Haloferax volcanii purU (formyltetrahydrofolate deformylase)

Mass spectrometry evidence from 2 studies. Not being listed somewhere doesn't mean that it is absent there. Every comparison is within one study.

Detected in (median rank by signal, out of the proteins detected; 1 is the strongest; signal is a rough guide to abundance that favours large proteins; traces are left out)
- cultured cells — #150 of 2200 (1 study)

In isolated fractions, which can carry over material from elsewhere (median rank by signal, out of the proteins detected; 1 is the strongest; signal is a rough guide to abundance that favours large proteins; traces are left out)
- cultured cells, soluble fraction — #250 of 2200 (1 study)
- cultured cells, membranes — #390 of 2200 (1 study)